Neurospora crassa gch-1 – GTP cyclohydrolase 1

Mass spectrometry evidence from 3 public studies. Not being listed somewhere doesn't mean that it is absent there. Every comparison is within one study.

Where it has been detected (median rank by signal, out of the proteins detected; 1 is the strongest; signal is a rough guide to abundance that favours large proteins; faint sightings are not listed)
- cultured cells [#1100 of 3200 (2 studies, 1100 to 1200)]
- mycelium [#1300 of 3600 (1 study)]
- conidia [#1700 of 3600 (1 study)]